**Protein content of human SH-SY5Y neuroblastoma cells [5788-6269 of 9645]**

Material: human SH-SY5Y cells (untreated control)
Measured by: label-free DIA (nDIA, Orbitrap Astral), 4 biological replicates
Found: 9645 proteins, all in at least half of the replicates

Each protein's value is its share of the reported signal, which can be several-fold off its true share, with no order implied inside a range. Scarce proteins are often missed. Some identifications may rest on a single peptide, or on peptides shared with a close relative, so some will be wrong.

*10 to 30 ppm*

| symbol | description |
| --- | --- |
| ABCB8 | Mitochondrial potassium channel ATP-binding subunit |
| ABCD1 | ATP-binding cassette sub-family D member 1 |
| ACOX3 | Peroxisomal acyl-coenzyme A oxidase 3 |
| ACTR6 | Actin-related protein 6 |
| ADAT3 | Probable inactive tRNA-specific adenosine deaminase-like protein 3 |
| ADCY6 | Adenylate cyclase type 6 |
| AFTPH | Aftiphilin |
| AGPAT1 | 1-acyl-sn-glycerol-3-phosphate acyltransferase alpha |
| AKIP1 | A-kinase-interacting protein 1 |
| ALDH1L2 | Mitochondrial 10-formyltetrahydrofolate dehydrogenase |
| ALG13 | UDP-N-acetylglucosamine transferase subunit ALG13 |
| ALG6 | Dolichyl pyrophosphate Man9GlcNAc2 alpha-1,3-glucosyltransferase |
| AMBRA1 | Activating molecule in BECN1-regulated autophagy protein 1 |
| ANAPC16 | Anaphase-promoting complex subunit 16 |
| ANKRD11 | Ankyrin repeat domain-containing protein 11 |
| ANKRD13A | Ankyrin repeat domain-containing protein 13A |
| ANKRD27 | Ankyrin repeat domain-containing protein 27 |
| ANKRD40CL | Putative ANKRD40 C-terminal-like protein |
| ANKRD44 | Serine/threonine-protein phosphatase 6 regulatory ankyrin repeat subunit B |
| ANKRD50 | Ankyrin repeat domain-containing protein 50 |
| AP5Z1 | AP-5 complex subunit zeta-1 |
| APEX2 | DNA-(apurinic or apyrimidinic site) endonuclease 2 |
| ARHGAP32 | Rho GTPase-activating protein 32 |
| ARHGEF10 | Rho guanine nucleotide exchange factor 10 |
| ARID3A | AT-rich interactive domain-containing protein 3A |
| ARK2N | Protein ARK2N |
| ARL5B | ADP-ribosylation factor-like protein 5B |
| ARNT | Aryl hydrocarbon receptor nuclear translocator |
| ASB3 | Ankyrin repeat and SOCS box protein 3 |
| ATAD5 | ATPase family AAA domain-containing protein 5 |
| ATG13 | Autophagy-related protein 13 |
| ATP9A | Probable phospholipid-transporting ATPase IIA |
| B4GALT3 | Beta-1,4-galactosyltransferase 3 |
| BACE1 | Beta-secretase 1 |
| BAIAP2L1 | BAR/IMD domain-containing adapter protein 2-like 1 |
| BAP1 | Ubiquitin carboxyl-terminal hydrolase BAP1 |
| BCAP29 | B-cell receptor-associated protein 29 |
| BCL2 | Apoptosis regulator Bcl-2 |
| BCL7C | B-cell CLL/lymphoma 7 protein family member C |
| BCL9 | B-cell CLL/lymphoma 9 protein |
| BCORL1 | BCL-6 corepressor-like protein 1 |
| BLOC1S4 | Biogenesis of lysosome-related organelles complex 1 subunit 4 |
| BLTP2 | Bridge-like lipid transfer protein family member 2 |
| BORCS7 | BLOC-1-related complex subunit 7 |
| BRCA1 | Breast cancer type 1 susceptibility protein |
| BRCA2 | Breast cancer type 2 susceptibility protein |
| BRF1 | Transcription factor IIIB 90 kDa subunit |
| BRMS1L | Breast cancer metastasis-suppressor 1-like protein |
| BSDC1 | BSD domain-containing protein 1 |
| BTD | Biotinidase |
| C14orf119 | Uncharacterized protein C14orf119 |
| C1orf50 | Uncharacterized protein C1orf50 |
| C2orf69 | Mitochondrial protein C2orf69 |
| C2orf76 | UPF0538 protein C2orf76 |
| C5orf24 | UPF0461 protein C5orf24 |
| C9orf50 | Uncharacterized protein C9orf50 |
| C9orf72 | Guanine nucleotide exchange factor C9orf72 |
| CACNB3 | Voltage-dependent L-type calcium channel subunit beta-3 |
| CACTIN | Splicing factor Cactin |
| CACUL1 | CDK2-associated and cullin domain-containing protein 1 |
| CAMKV | CaM kinase-like vesicle-associated protein |
| CAMLG | Guided entry of tail-anchored proteins factor CAMLG |
| CCDC127 | Coiled-coil domain-containing protein 127 |
| CCDC88C | Protein Daple |
| CCDC91 | Coiled-coil domain-containing protein 91 |
| CCNC | Cyclin-C |
| CCNL1 | Cyclin-L1 |
| CCNYL1 | Cyclin-Y-like protein 1 |
| CDAN1 | Codanin-1 |
| CDC37L1 | Hsp90 co-chaperone Cdc37-like 1 |
| CDK19 | Cyclin-dependent kinase 19 |
| CDK2AP1 | Cyclin-dependent kinase 2-associated protein 1 |
| CDK5RAP2 | CDK5 regulatory subunit-associated protein 2 |
| CENPX | Centromere protein X |
| CEP350 | Centrosome-associated protein 350 |
| CFAP36 | Cilia- and flagella-associated protein 36 |
| CHCHD6 | MICOS complex subunit MIC25 |
| CHEK2 | Serine/threonine-protein kinase Chk2 |
| CHKB | Choline/ethanolamine kinase |
| CIC | Protein capicua homolog |
| CIR1 | Corepressor interacting with RBPJ 1 |
| CLASRP | CLK4-associating serine/arginine rich protein |
| CLCN3 | H(+)/Cl(-) exchange transporter 3 |
| CLDND1 | Claudin domain-containing protein 1 |
| CLEC16A | Protein CLEC16A |
| CNOT8 | CCR4-NOT transcription complex subunit 8 |
| COL1A1 | Collagen alpha-1(I) chain |
| COL6A5 | Collagen alpha-5(VI) chain |
| COMMD8 | COMM domain-containing protein 8 |
| COQ8B | Atypical kinase COQ8B, mitochondrial |
| CRTC3 | CREB-regulated transcription coactivator 3 |
| CRYBG3 | Very large A-kinase anchor protein |
| CTHRC1 | Collagen triple helix repeat-containing protein 1 |
| CTNNAL1 | Alpha-catulin |
| CUEDC2 | CUE domain-containing protein 2 |
| CYHR1 | Cysteine and histidine-rich protein 1 |
| CYP2U1 | Cytochrome P450 2U1 |
| CYP4V2 | Cytochrome P450 4V2 |
| CYP7B1 | Cytochrome P450 7B1 |
| D2HGDH | D-2-hydroxyglutarate dehydrogenase, mitochondrial |
| DACT3 | Dapper homolog 3 |
| DAGLB | Diacylglycerol lipase-beta |
| DCAF11 | DDB1- and CUL4-associated factor 11 |
| DCLK1 | Serine/threonine-protein kinase DCLK1 |
| DENND4B | DENN domain-containing protein 4B |
| DGKA | Diacylglycerol kinase alpha |
| DHRS1 | Dehydrogenase/reductase SDR family member 1 |
| DHX34 | Probable ATP-dependent RNA helicase DHX34 |
| DNAAF2 | Protein kintoun |
| DNAJC6 | Auxilin |
| DNMBP | Dynamin-binding protein |
| DOCK5 | Dedicator of cytokinesis protein 5 |
| DOLK | Dolichol kinase |
| DOP1B | Protein DOP1B |
| DTL | Denticleless protein homolog |
| DTNBP1 | Dysbindin |
| DTX3 | Probable E3 ubiquitin-protein ligase DTX3 |
| DUSP11 | RNA/RNP complex-1-interacting phosphatase |
| ECE1 | Endothelin-converting enzyme 1 |
| EEF2K | Eukaryotic elongation factor 2 kinase |
| EFNB3 | Ephrin-B3 |
| EHBP1L1 | EH domain-binding protein 1-like protein 1 |
| ELL | RNA polymerase II elongation factor ELL |
| EME1 | Structure-specific endonuclease subunit EME1 |
| EPC1 | Enhancer of polycomb homolog 1 |
| EPG5 | Ectopic P granules protein 5 homolog |
| ERCC5 | DNA excision repair protein ERCC-5 |
| ETV6 | Transcription factor ETV6 |
| EXTL2 | Exostosin-like 2 |
| EXTL3 | Exostosin-like 3 |
| EZH1 | Histone-lysine N-methyltransferase EZH1 |
| FAHD2A | Oxaloacetate tautomerase FAHD2A, mitochondrial |
| FAM117B | Protein FAM117B |
| FAM124A | Protein FAM124A |
| FAM168A | Protein FAM168A |
| FAM171A2 | Protein FAM171A2 |
| FAM98C | Protein FAM98C |
| FAT1 | Protocadherin Fat 1 |
| FBLN1 | Fibulin-1 |
| FBXL19 | F-box/LRR-repeat protein 19 |
| FBXL6 | F-box/LRR-repeat protein 6 |
| FBXO11 | F-box only protein 11 |
| FBXO21 | F-box only protein 21 |
| FBXO28 | F-box only protein 28 |
| FBXO42 | F-box only protein 42 |
| FBXW9 | F-box/WD repeat-containing protein 9 |
| FCHO2 | F-BAR domain only protein 2 |
| FCHSD2 | F-BAR and double SH3 domains protein 2 |
| FEZ2 | Fasciculation and elongation protein zeta-2 |
| FGD1 | FYVE, RhoGEF and PH domain-containing protein 1 |
| FHIP1B | FHF complex subunit HOOK-interacting protein 1B |
| FHIP2B | FHF complex subunit HOOK-interacting protein 2B |
| FIRRM | FIGNL1-interacting regulator of recombination and mitosis |
| FITM2 | Acyl-coenzyme A diphosphatase FITM2 |
| FIZ1 | Flt3-interacting zinc finger protein 1 |
| FKBPL | FK506-binding protein-like |
| FNBP1 | Formin-binding protein 1 |
| FRA10AC1 | Protein FRA10AC1 |
| FRMD6 | FERM domain-containing protein 6 |
| GAN | Gigaxonin |
| GATA4 | Transcription factor GATA-4 |
| GID4 | Glucose-induced degradation protein 4 homolog |
| GIGYF1 | GRB10-interacting GYF protein 1 |
| GLRX | Glutaredoxin-1 |
| GNB4 | Guanine nucleotide-binding protein subunit beta-4 |
| GNG7 | Guanine nucleotide-binding protein G(I)/G(S)/G(O) subunit gamma-7 |
| GPAM | Glycerol-3-phosphate acyltransferase 1, mitochondrial |
| GPC3 | Glypican-3 |
| GPR179 | Probable G-protein coupled receptor 179 |
| GPX8 | Probable glutathione peroxidase 8 |
| GRAMD1B | Protein Aster-B |
| GRK3 | G protein-coupled receptor kinase 3 |
| GTF2H1 | General transcription factor IIH subunit 1 |
| GTPBP8 | GTP-binding protein 8 |
| GUF1 | Translation factor GUF1, mitochondrial |
| HABP4 | Intracellular hyaluronan-binding protein 4 |
| HACE1 | E3 ubiquitin-protein ligase HACE1 |
| HDAC5 | Histone deacetylase 5 |
| HDAC7 | Histone deacetylase 7 |
| HEATR5A | HEAT repeat-containing protein 5A |
| HELZ2 | 3'-5' exoribonuclease HELZ2 |
| HIC2 | Hypermethylated in cancer 2 protein |
| HINT3 | Adenosine 5'-monophosphoramidase HINT3 |
| HMBOX1 | Homeobox-containing protein 1 |
| HMGN5 | High mobility group nucleosome-binding domain-containing protein 5 |
| HOXC4 | Homeobox protein Hox-C4 |
| HPS5 | BLOC-2 complex member HPS5 |
| HSCB | Iron-sulfur cluster co-chaperone protein HscB |
| IFT22 | Intraflagellar transport protein 22 homolog |
| IFT70A | Intraflagellar transport protein 70A |
| IGF2BP1 | Insulin-like growth factor 2 mRNA-binding protein 1 |
| IGFBP4 | Insulin-like growth factor-binding protein 4 |
| IKBKB | Inhibitor of nuclear factor kappa-B kinase subunit beta |
| INPP5K | Inositol polyphosphate 5-phosphatase K |
| IQSEC1 | IQ motif and SEC7 domain-containing protein 1 |
| IQSEC2 | IQ motif and SEC7 domain-containing protein 2 |
| IRAK1 | Interleukin-1 receptor-associated kinase 1 |
| IREB2 | Iron-responsive element-binding protein 2 |
| ITPKC | Inositol-trisphosphate 3-kinase C |
| JADE1 | Protein Jade-1 |
| JADE3 | Protein Jade-3 |
| JAKMIP1 | Janus kinase and microtubule-interacting protein 1 |
| KAT2A | Histone acetyltransferase KAT2A |
| KAT5 | Histone acetyltransferase KAT5 |
| KDM2B | Lysine-specific demethylase 2B |
| KDM4B | Lysine-specific demethylase 4B |
| KDM4C | Lysine-specific demethylase 4C |
| KDM5D | Lysine-specific demethylase 5D |
| KDM6A | Lysine-specific demethylase 6A |
| KHNYN | Protein KHNYN |
| KIF18B | Kinesin-like protein KIF18B |
| KIF7 | Kinesin-like protein KIF7 |
| KIFC2 | Kinesin-like protein KIFC2 |
| KLF13 | Krueppel-like factor 13 |
| KLHL11 | Kelch-like protein 11 |
| KLHL22 | Kelch-like protein 22 |
| KLHL31 | Kelch-like protein 31 |
| KRT2 | Keratin, type II cytoskeletal 2 epidermal |
| KSR1 | Kinase suppressor of Ras 1 |
| LACTB | Serine beta-lactamase-like protein LACTB, mitochondrial |
| LAMP5 | Lysosome-associated membrane glycoprotein 5 |
| LATS2 | Serine/threonine-protein kinase LATS2 |
| LONP2 | Lon protease homolog 2, peroxisomal |
| LPCAT4 | Lysophospholipid acyltransferase LPCAT4 |
| LRCH2 | Leucine-rich repeat and calponin homology domain-containing protein 2 |
| MAB21L2 | Protein mab-21-like 2 |
| MAD2L1BP | MAD2L1-binding protein |
| MANBA | Beta-mannosidase |
| MAP3K3 | Mitogen-activated protein kinase kinase kinase 3 |
| MAP4K2 | Mitogen-activated protein kinase kinase kinase kinase 2 |
| MAPDA | N6-Methyl-AMP deaminase |
| MAPKAP1 | Target of rapamycin complex 2 subunit MAPKAP1 |
| MARCHF6 | E3 ubiquitin-protein ligase MARCHF6 |
| MARF1 | Meiosis regulator and mRNA stability factor 1 |
| MB21D2 | Nucleotidyltransferase MB21D2 |
| MCUR1 | Mitochondrial calcium uniporter regulator 1 |
| MED13 | Mediator of RNA polymerase II transcription subunit 13 |
| MED19 | Mediator of RNA polymerase II transcription subunit 19 |
| MED9 | Mediator of RNA polymerase II transcription subunit 9 |
| METTL15 | 12S rRNA N(4)-cytidine methyltransferase METTL15 |
| MEX3C | RNA-binding E3 ubiquitin-protein ligase MEX3C |
| MFSD1 | Lysosomal dipeptide transporter MFSD1 |
| MGAT5 | Alpha-1,6-mannosylglycoprotein 6-beta-N-acetylglucosaminyltransferase A |
| MICOS10 | MICOS complex subunit MIC10 |
| MIDEAS | Mitotic deacetylase-associated SANT domain protein |
| MPP1 | 55 kDa erythrocyte membrane protein |
| MRC2 | C-type mannose receptor 2 |
| MRPL30 | Large ribosomal subunit protein uL30m |
| MRPL42 | Large ribosomal subunit protein mL42 |
| MRTFA | Myocardin-related transcription factor A |
| MT-CO3 | Cytochrome c oxidase subunit 3 |
| MTCH1 | Mitochondrial carrier homolog 1 |
| MTF2 | Metal-response element-binding transcription factor 2 |
| MTG2 | Mitochondrial ribosome-associated GTPase 2 |
| MTO1 | 5-taurinomethyluridine-[tRNA] synthase subunit MTO1, mitochondrial |
| MVB12B | Multivesicular body subunit 12B |
| MYO19 | Unconventional myosin-XIX |
| NAA30 | N-alpha-acetyltransferase 30 |
| NANP | N-acylneuraminate-9-phosphatase |
| NAP1L5 | Nucleosome assembly protein 1-like 5 |
| NCAPH2 | Condensin-2 complex subunit H2 |
| NCOA2 | Nuclear receptor coactivator 2 |
| NDOR1 | NADPH-dependent diflavin oxidoreductase 1 |
| NDUFB7 | NADH dehydrogenase [ubiquinone] 1 beta subcomplex subunit 7 |
| NECTIN1 | Nectin-1 |
| NEDD4 | E3 ubiquitin-protein ligase NEDD4 |
| NEIL2 | Endonuclease 8-like 2 |
| NEK1 | Serine/threonine-protein kinase Nek1 |
| NEO1 | Neogenin |
| NF2 | Merlin |
| NFXL1 | NF-X1-type zinc finger protein NFXL1 |
| NFYA | Nuclear transcription factor Y subunit alpha |
| NHSL2 | NHS-like protein 2 |
| NOL12 | Nucleolar protein 12 |
| NOTCH1 | Neurogenic locus notch homolog protein 1 |
| NPAT | Protein NPAT |
| NPC2 | NPC intracellular cholesterol transporter 2 |
| NPRL3 | GATOR1 complex protein NPRL3 |
| NT5E | 5'-nucleotidase |
| NUBPL | Iron-sulfur cluster transfer protein NUBPL |
| NUFIP1 | FMR1-interacting protein NUFIP1 |
| OFD1 | Centriole and centriolar satellite protein OFD1 |
| OLFM2 | Noelin-2 |
| OTUD4 | OTU domain-containing protein 4 |
| PAAT | ATPase PAAT |
| PATZ1 | POZ-, AT hook-, and zinc finger-containing protein 1 |
| PAXIP1 | PAX-interacting protein 1 |
| PBX1 | Pre-B-cell leukemia transcription factor 1 |
| PCDHGC3 | Protocadherin gamma-C3 |
| PCGF6 | Polycomb group RING finger protein 6 |
| PEX13 | Peroxisomal membrane protein PEX13 |
| PFKFB4 | 6-phosphofructo-2-kinase/fructose-2,6-bisphosphatase 4 |
| PGAP4 | GPI-N-acetylgalactosamine transferase PGAP4 |
| PGS1 | CDP-diacylglycerol--glycerol-3-phosphate 3-phosphatidyltransferase, mitochondrial |
| PHF20L1 | PHD finger protein 20-like protein 1 |
| PHF21A | PHD finger protein 21A |
| PIK3C2B | Phosphatidylinositol 4-phosphate 3-kinase C2 domain-containing subunit beta |
| PIP4P2 | Type 2 phosphatidylinositol 4,5-bisphosphate 4-phosphatase |
| PISD | Phosphatidylserine decarboxylase proenzyme, mitochondrial |
| PITPNC1 | Cytoplasmic phosphatidylinositol transfer protein 1 |
| PITPNM1 | Membrane-associated phosphatidylinositol transfer protein 1 |
| PKP2 | Plakophilin-2 |
| PLCXD3 | PI-PLC X domain-containing protein 3 |
| PLEKHA1 | Pleckstrin homology domain-containing family A member 1 |
| PLEKHO2 | Pleckstrin homology domain-containing family O member 2 |
| PLVAP | Plasmalemma vesicle-associated protein |
| POLE2 | DNA polymerase epsilon subunit 2 |
| POM121 | Nuclear envelope pore membrane protein POM 121 |
| PPP2R3A | Serine/threonine-protein phosphatase 2A regulatory subunit B'' subunit alpha |
| PPP2R5B | Serine/threonine-protein phosphatase 2A 56 kDa regulatory subunit beta isoform |
| PRKCD | Protein kinase C delta type |
| PRKD3 | Serine/threonine-protein kinase D3 |
| PRKRIP1 | PRKR-interacting protein 1 |
| PRMT7 | Protein arginine N-methyltransferase 7 |
| PRMT9 | Protein arginine N-methyltransferase 9 |
| PRR12 | Proline-rich protein 12 |
| PSEN1 | Presenilin-1 |
| PTDSS2 | Phosphatidylserine synthase 2 |
| PTGR1 | Prostaglandin reductase 1 |
| PTPRG | Receptor-type tyrosine-protein phosphatase gamma |
| R3HCC1 | R3H and coiled-coil domain-containing protein 1 |
| RAB24 | Ras-related protein Rab-24 |
| RAB2B | Ras-related protein Rab-2B |
| RAC2 | Ras-related C3 botulinum toxin substrate 2 |
| RAD1 | Cell cycle checkpoint protein RAD1 |
| RAD17 | Cell cycle checkpoint protein RAD17 |
| RAD54B | DNA repair and recombination protein RAD54B |
| RALGPS2 | Ras-specific guanine nucleotide-releasing factor RalGPS2 |
| RAPGEF2 | Rap guanine nucleotide exchange factor 2 |
| RASA4B | Ras GTPase-activating protein 4B |
| RBBP8 | DNA endonuclease RBBP8 |
| RC3H1 | Roquin-1 |
| RCE1 | CAAX prenyl protease 2 |
| RCN3 | Reticulocalbin-3 |
| REEP3 | Receptor expression-enhancing protein 3 |
| RELCH | RAB11-binding protein RELCH |
| RETREG2 | Reticulophagy regulator 2 |
| RFXAP | Regulatory factor X-associated protein |
| RHBDF2 | Inactive rhomboid protein 2 |
| RHOBTB3 | Rho-related BTB domain-containing protein 3 |
| RIOK3 | Serine/threonine-protein kinase RIO3 |
| RIPOR1 | Rho family-interacting cell polarization regulator 1 |
| RLF | Zinc finger protein Rlf |
| RLIG1 | RNA ligase 1 |
| RMND5A | E3 ubiquitin-protein transferase RMND5A |
| RNASEH1 | Ribonuclease H1 |
| RNF169 | E3 ubiquitin-protein ligase RNF169 |
| RNF187 | E3 ubiquitin-protein ligase RNF187 |
| ROR1 | Inactive tyrosine-protein kinase transmembrane receptor ROR1 |
| RPAP2 | Putative RNA polymerase II subunit B1 CTD phosphatase RPAP2 |
| RPUSD3 | Mitochondrial mRNA pseudouridine synthase RPUSD3 |
| RRAGC | Ras-related GTP-binding protein C |
| RSAD1 | Radical S-adenosyl methionine domain-containing protein 1, mitochondrial |
| RSBN1 | Lysine-specific demethylase 9 |
| RTKN | Rhotekin |
| SBF2 | Myotubularin-related protein 13 |
| SCAP | Sterol regulatory element-binding protein cleavage-activating protein |
| SELENBP1 | Methanethiol oxidase |
| SELENOO | Protein adenylyltransferase SelO, mitochondrial |
| SELENOS | Selenoprotein S |
| SERF2 | Small EDRK-rich factor 2 |
| SERINC1 | Serine incorporator 1 |
| SESTD1 | SEC14 domain and spectrin repeat-containing protein 1 |
| SGO2 | Shugoshin 2 |
| SH3D19 | SH3 domain-containing protein 19 |
| SIAE | Sialate O-acetylesterase |
| SLAIN1 | SLAIN motif-containing protein 1 |
| SLC16A3 | Monocarboxylate transporter 4 |
| SLC27A1 | Long-chain fatty acid transport protein 1 |
| SLC27A2 | Long-chain fatty acid transport protein 2 |
| SLC2A4 | Solute carrier family 2, facilitated glucose transporter member 4 |
| SLC35A3 | UDP-N-acetylglucosamine transporter |
| SLC36A1 | Proton-coupled amino acid transporter 1 |
| SLC38A10 | Solute carrier family 38 member 10 |
| SLC39A11 | Zinc transporter ZIP11 |
| SLC49A4 | Solute carrier family 49 member 4 |
| SLC52A2 | Solute carrier family 52, riboflavin transporter, member 2 |
| SLC7A2 | Cationic amino acid transporter 2 |
| SLC7A6 | Y+L amino acid transporter 2 |
| SNRNP35 | U11/U12 small nuclear ribonucleoprotein 35 kDa protein |
| SNX24 | Sorting nexin-24 |
| SORCS1 | VPS10 domain-containing receptor SorCS1 |
| SOWAHC | Ankyrin repeat domain-containing protein SOWAHC |
| SP2 | Transcription factor Sp2 |
| SPATA33 | Spermatogenesis-associated protein 33 |
| SPATS2L | SPATS2-like protein |
| SPG11 | Spatacsin |
| SPPL2A | Signal peptide peptidase-like 2A |
| SPRYD3 | SPRY domain-containing protein 3 |
| SSH2 | Protein phosphatase Slingshot homolog 2 |
| STBD1 | Starch-binding domain-containing protein 1 |
| STK32C | Serine/threonine-protein kinase 32C |
| STON1 | Stonin-1 |
| SUPT20H | Transcription factor SPT20 homolog |
| SUSD5 | Sushi domain-containing protein 5 |
| SV2A | Synaptic vesicle glycoprotein 2A |
| SYNM | Synemin |
| SZT2 | KICSTOR complex protein SZT2 |
| TADA3 | Transcriptional adapter 3 |
| TAF10 | Transcription initiation factor TFIID subunit 10 |
| TAF1A | TATA box-binding protein-associated factor RNA polymerase I subunit A |
| TAF5L | TAF5-like RNA polymerase II p300/CBP-associated factor-associated factor 65 kDa subunit 5L |
| TANC2 | Protein TANC2 |
| TANK | TRAF family member-associated NF-kappa-B activator |
| TBC1D2B | TBC1 domain family member 2B |
| TCF25 | Ribosome quality control complex subunit TCF25 |
| TDRKH | Tudor and KH domain-containing protein |
| TFAP4 | Transcription factor AP-4 |
| TIMM10B | Mitochondrial import inner membrane translocase subunit Tim10 B |
| TIPIN | TIMELESS-interacting protein |
| TLX2 | T-cell leukemia homeobox protein 2 |
| TMED3 | Transmembrane emp24 domain-containing protein 3 |
| TMEFF1 | Tomoregulin-1 |
| TMEM115 | Transmembrane protein 115 |
| TMEM135 | Transmembrane protein 135 |
| TMEM38B | Trimeric intracellular cation channel type B |
| TMEM41B | Transmembrane protein 41B |
| TMEM9 | Proton-transporting V-type ATPase complex assembly regulator TMEM9 |
| TMPPE | Transmembrane protein with metallophosphoesterase domain |
| TNRC6B | Trinucleotide repeat-containing gene 6B protein |
| TOMM40L | Mitochondrial import receptor subunit TOM40B |
| TP53 | Cellular tumor antigen p53 |
| TPRG1L | Tumor protein p63-regulated gene 1-like protein |
| TRAPPC2/TRAPPC2B | Trafficking protein particle complex subunit 2 |
| TRAPPC9 | Trafficking protein particle complex subunit 9 |
| TRIM11 | E3 ubiquitin-protein ligase TRIM11 |
| TRIM36 | E3 ubiquitin-protein ligase TRIM36 |
| TRMT10A | tRNA methyltransferase 10 homolog A |
| TRMU | Mitochondrial tRNA-specific 2-thiouridylase 1 |
| TRNAU1AP | tRNA selenocysteine 1-associated protein 1 |
| TRPC5 | Short transient receptor potential channel 5 |
| TRPT1 | tRNA 2'-phosphotransferase 1 |
| TSC22D4 | TSC22 domain family protein 4 |
| TSPAN15 | Tetraspanin-15 |
| TSR3 | 18S rRNA aminocarboxypropyltransferase |
| TTC13 | Tetratricopeptide repeat protein 13 |
| TTC19 | Tetratricopeptide repeat protein 19, mitochondrial |
| TTC21B | Tetratricopeptide repeat protein 21B |
| TTYH3 | Protein tweety homolog 3 |
| TUSC3 | Dolichyl-diphosphooligosaccharide--protein glycosyltransferase subunit TUSC3 |
| TYW1 | S-adenosyl-L-methionine-dependent tRNA 4-demethylwyosine synthase TYW1 |
| TYW5 | tRNA wybutosine-synthesizing protein 5 |
| UBAP1 | Ubiquitin-associated protein 1 |
| UGGT2 | UDP-glucose:glycoprotein glucosyltransferase 2 |
| ULK3 | Serine/threonine-protein kinase ULK3 |
| UQCRH | Cytochrome b-c1 complex subunit 6, mitochondrial |
| URM1 | Ubiquitin-related modifier 1 |
| USB1 | U6 snRNA phosphodiesterase 1 |
| USF2 | Upstream stimulatory factor 2 |
| USP32 | Ubiquitin carboxyl-terminal hydrolase 32 |
| USP40 | Ubiquitin carboxyl-terminal hydrolase 40 |
| USP46 | Ubiquitin carboxyl-terminal hydrolase 46 |
| UVRAG | UV radiation resistance-associated gene protein |
| VAMP4 | Vesicle-associated membrane protein 4 |
| VGLL4 | Transcription cofactor vestigial-like protein 4 |
| VMA12 | Vacuolar ATPase assembly protein VMA12 |
| VPS37C | Vacuolar protein sorting-associated protein 37C |
| WARS2 | Tryptophan--tRNA ligase, mitochondrial |
| WBP4 | WW domain-binding protein 4 |
| WDFY3 | WD repeat and FYVE domain-containing protein 3 |
| WDR54 | WD repeat-containing protein 54 |
| WRAP73 | WD repeat-containing protein WRAP73 |
| WWOX | WW domain-containing oxidoreductase |
| XIAP | E3 ubiquitin-protein ligase XIAP |
| XPR1 | Solute carrier family 53 member 1 |
| XYLB | Xylulose kinase |
| YAE1 | Protein YAE1 homolog |
| YBX3 | Y-box-binding protein 3 |
| ZBTB40 | Zinc finger and BTB domain-containing protein 40 |
| ZC3H8 | Zinc finger CCCH domain-containing protein 8 |
| ZDHHC3 | Palmitoyltransferase ZDHHC3 |
| ZER1 | Protein zer-1 homolog |
| ZFAND6 | AN1-type zinc finger protein 6 |
| ZFC3H1 | Zinc finger C3H1 domain-containing protein |
| ZFYVE9 | Zinc finger FYVE domain-containing protein 9 |
| ZNF143 | Zinc finger protein 143 |
| ZNF526 | Zinc finger protein 526 |
| ZNF574 | Zinc finger protein 574 |
| ZNF703 | Zinc finger protein 703 |
| ZNF8 | Zinc finger protein 8 |
| ZNF813 | Zinc finger protein 813 |
| ZWINT | Outer kinetochore KNL1 complex subunit ZWINT |